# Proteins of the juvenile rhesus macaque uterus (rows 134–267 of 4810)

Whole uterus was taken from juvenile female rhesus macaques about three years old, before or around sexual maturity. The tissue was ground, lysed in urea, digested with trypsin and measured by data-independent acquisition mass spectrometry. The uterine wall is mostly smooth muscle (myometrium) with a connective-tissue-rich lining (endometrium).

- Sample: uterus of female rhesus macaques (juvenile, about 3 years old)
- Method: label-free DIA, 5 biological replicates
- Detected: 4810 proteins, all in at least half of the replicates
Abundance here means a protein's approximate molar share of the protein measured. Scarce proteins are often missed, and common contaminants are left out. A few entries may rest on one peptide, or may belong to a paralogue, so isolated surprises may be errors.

- RAN, GTP-binding nuclear protein Ran [A0A1D5Q7K4] [0.07%]
- A0A1D5Q4K0 [0.069%]
- A0A1D5Q732 [0.069%]
- CALR, Calreticulin [G7NLC3] [0.068%]
- F7G0J9 [0.068%]
- EGK_02860, Ig-like domain-containing protein [G7N3E4] [0.067%]
- H9H2V9, Ig-like domain-containing protein [0.067%]
- A0A1D5Q5I8 [0.064%]
- S100A6, Protein S100 [F7DI51] [0.064%]
- DNAAF2, Protein kintoun [G7MXP8] [0.063%]
- PRDX6, Peroxiredoxin-6 [F7F6H0] [0.063%]
- HACD2, Very-long-chain (3R)-3-hydroxyacyl-CoA dehydratase [F6W0A4] [0.062%]
- A0A1D5QW59 [0.062%]
- ISOC1, Isochorismatase domain-containing protein 1 [H9ESJ6] [0.062%]
- F6Z0T5 [0.062%]
- FLNB, Filamin B [F6YS66] [0.061%]
- A0A1D5QS47 [0.061%]
- RDX, Radixin [A0A1D5Q9N1] [0.058%]
- EGK_21311, Thymosin beta-4 [G8F1J7] [0.058%]
- BANF1, Barrier-to-autointegration factor [F6T830] [0.058%]
- HNRNPD, Heterogeneous nuclear ribonucleoprotein D0 [F7APH2] [0.056%]
- A0A1D5RC92 [0.056%]
- EGK_00344, Basement membrane-specific heparan sulfate proteoglycan core protein [G7MHF2] [0.056%]
- MDH1, Malate dehydrogenase [H9Z920] [0.055%]
- TRAP1, Heat shock protein 75 kDa, mitochondrial [F7EHQ6] [0.055%]
- MYL11, Myosin light chain 11 [F7EI96] [0.054%]
- PGM5, Phosphoglucomutase 5 [F7HU87] [0.054%]
- RPS27A, Ubiquitin-ribosomal protein eS31 fusion protein [F6Q836] [0.053%]
- YWHAE, 14-3-3 protein epsilon [A0A1D5Q9M4] [0.052%]
- EGK_19750, Prosaposin [G7N278] [0.052%]
- H2AX, Histone H2A [A0A1D5Q5B3] [0.052%]
- PPIB, Peptidyl-prolyl cis-trans isomerase [F7HFK5] [0.052%]
- ZYX, Zyxin [H9ZDD0] [0.052%]
- LDHA, L-lactate dehydrogenase [F6R1N2] [0.052%]
- EMILIN1, EMILIN-1 [F7GPS2] [0.051%]
- LDHB, L-lactate dehydrogenase [F7HQ10] [0.051%]
- TLN1, Talin 1 [F7HL22] [0.051%]
- MYO1H, Myosin IH [A0A1D5QQ88] [0.051%]
- PCBP1, Poly(rC)-binding protein 1 [G7NA92] [0.049%]
- AKR1E2, 1,5-anhydro-D-fructose reductase [H9F4V2] [0.049%]
- ARHGAP31, Rho GTPase activating protein 31 [F7H049] [0.048%]
- ITGB1, Integrin beta [F7EUS3] [0.048%]
- A0A1D5QW32 [0.048%]
- I2CVX5 [0.047%]
- EGK_08760, Amine oxidase [G7NIT9] [0.047%]
- MYH9, Myosin-9 [H9EU84] [0.047%]
- NME2, Nucleoside diphosphate kinase [F7H6X2] [0.047%]
- F6XFK1 [0.047%]
- C3, Complement C3 [H9EXI6] [0.046%]
- VEGFC, Vascular endothelial growth factor C [B6EBK4] [0.046%]
- GC, Vitamin D-binding protein [F6WR34] [0.045%]
- TRAPPC11, Trafficking protein particle complex subunit 11 [F7GY16] [0.044%]
- SOD3, Superoxide dismutase [Cu-Zn] [F7H9D9] [0.044%]
- AKR1B1, aldose reductase [G7MME8] [0.043%]
- A0A1D5QCR7 [0.043%]
- H1-5, H1.5 linker histone, cluster member [G7MR94] [0.043%]
- MYH1, Myosin, heavy chain 1, skeletal muscle, adult [F6Y1M7] [0.043%]
- EGK_11172, Ig-like domain-containing protein [G7NP22] [0.043%]
- C14H11orf91, CD59 glycoprotein [A0A1D5RK97] [0.043%]
- HNRNPH1, Heteroous nuclear ribonucleoprotein H1 [F7G3L4] [0.043%]
- MYLK2, Myosin light chain kinase 2, skeletal/cardiac muscle [F6SXZ6] [0.042%]
- COL4A3, Collagen type IV alpha 3 chain [F6ZKG7] [0.042%]
- PALLD, Palladin [I0FQ44] [0.042%]
- PGK1, Phosphoglycerate kinase [I0FSL5] [0.041%]
- RAB33B, small monomeric GTPase [F6PJJ4] [0.041%]
- F7G7E5 [0.041%]
- APOA2, Apolipoprotein A-II [F6SD23] [0.041%]
- EGK_07584, Transitional endoplasmic reticulum ATPase [G7NFE9] [0.041%]
- ASPN, Asporin [G7NF18] [0.041%]
- TTR, Transthyretin [A0A1D5QXZ0] [0.04%]
- SRSF1, Serine/arginine-rich splicing factor 1 [F6R520] [0.04%]
- ALDH2, aldehyde dehydrogenase (NAD(+)) [F6USB4] [0.04%]
- TALDO1, Transaldolase [F6QDW4] [0.04%]
- ALDH1A2, Aldehyde dehydrogenase 1 family member A2 [I2CVL1] [0.04%]
- A0A1D5R2J4 [0.039%]
- EGK_01867, Laminin subunit gamma-1 [G7MF40] [0.039%]
- RPS3, Small ribosomal subunit protein uS3 [F7A782] [0.039%]
- SYNE3, Nesprin-3 [A0A1D5QJN6] [0.039%, seen in 3 of 5]
- F7HS59, Uncharacterized protein [0.039%]
- LOC106996346, Small ribosomal subunit protein uS2 [F6U6B5] [0.039%]
- F7B9T3 [0.039%]
- THY1, Thy-1 membrane glycoprotein [F7EW76] [0.039%]
- MACO1, Macoilin [F7FZI3] [0.038%]
- HSPB6, Heat shock protein beta-6 [F6PQ65] [0.038%]
- UBE2N, E2 ubiquitin-conjugating enzyme [A0A1D5QUF9] [0.037%]
- HRG, Histidine-rich glycoprotein [F6ZZL9] [0.037%]
- A0A1D5QR26 [0.037%]
- ADH5, S-(hydroxymethyl)glutathione dehydrogenase [A0A1D5Q1R6] [0.036%]
- CA3, Carbonic anhydrase [F6TQ33] [0.036%]
- NCL, Nucleolin [H9H3Z4] [0.036%]
- RPLP2, Large ribosomal subunit protein P2 [F7BM66] [0.036%]
- HNRNPU, Heterogeneous nuclear ribonucleoprotein U [F6R0Z9] [0.036%]
- CRIP1, Cysteine-rich protein 1 [F7DI11] [0.036%]
- MAOB, Amine oxidase [F7D3H3] [0.036%]
- TXN, Thioredoxin [F6RHG3] [0.035%]
- PGAM1, Phosphoglycerate mutase [F7GGM3] [0.035%]
- HSPA5, Endoplasmic reticulum chaperone BIP [F7C3R1] [0.035%]
- LMNB1, Lamin B1 [F6Q273] [0.035%]
- EGK_12206, LIM zinc-binding domain-containing protein [G7MK81] [0.035%]
- TKT, Transketolase [I0FJ64] [0.035%]
- CSTB, Cystatin-B [F7DLR1] [0.035%]
- HSPD1, 60 kDa heat shock protein, mitochondrial [H9FTU5] [0.035%]
- GNA13, G protein subunit alpha 13 [H9EP41] [0.035%]
- PTGES3, Prostaglandin E synthase 3 [A0A1D5Q915] [0.034%]
- VAT1, Synaptic vesicle membrane protein VAT-1 homolog [Q3I1S1] [0.034%]
- KATNAL2, Katanin p60 ATPase-containing subunit A-like 2 [F7DD56] [0.034%]
- DDAH2, DDAH family member 2, ADMA-independent [F6SMQ4] [0.034%]
- FBLN1, Fibulin-1 [F6PLV7] [0.034%]
- YWHAB, 14-3-3 protein beta/alpha [F6XFG9] [0.033%]
- F7H3X5 [0.033%]
- PRDX3, Thioredoxin-dependent peroxide reductase, mitochondrial [A0A1D5Q4H6] [0.033%]
- PCBP2, Poly(rC) binding protein 2 [F7HME5] [0.033%]
- A0A1D5Q690 [0.033%]
- MSN, Moesin [F6RKW0] [0.032%]
- CAV1, Caveolin-1 [F7C1V2] [0.032%]
- DDX17, RNA helicase [F6R2W4] [0.032%]
- LOC720791, Ribonuclease inhibitor [F7CA88] [0.032%]
- I0FIM4 [0.032%]
- KIF21B, Kinesin family member 21B [A0A1D5Q3G6] [0.032%]
- ANP32A, Acidic leucine-rich nuclear phosphoprotein 32 family member [G7MY28] [0.031%]
- ACTA1, Actin, cytoplasmic 1 [F7HNV4] [0.031%]
- EGK_04742, Isocitrate dehydrogenase [NADP] [G7N8S7] [0.03%]
- HNRNPDL, Heterogeneous nuclear ribonucleoprotein D-like [H9ESS0] [0.03%]
- F7GMK4, Ig-like domain-containing protein [0.03%]
- PDLIM7, PDZ and LIM domain protein 7 [I0FWE5] [0.03%]
- WDR1, WD repeat-containing protein 1 [H9ET64] [0.03%]
- TLN2, Talin 2 [F7C628] [0.03%]
- INA, Vimentin [F7DY27] [0.03%, seen in 4 of 5]
- CORO1C, Coronin [F6UBA0] [0.03%]
- ENO3, Beta-enolase [F7E3W2] [0.03%]
- MACROH2A1, MacroH2A.1 histone [F7BA25] [0.03%]
- NASP, Nuclear autoantigenic sperm protein [F7F508] [0.03%]
- EGK_06509, Olfactomedin-like protein 1 [G7NDZ2] [0.03%]
- CALM3, EF-hand calcium-binding domain-containing protein 11 [F7F3L5] [0.03%]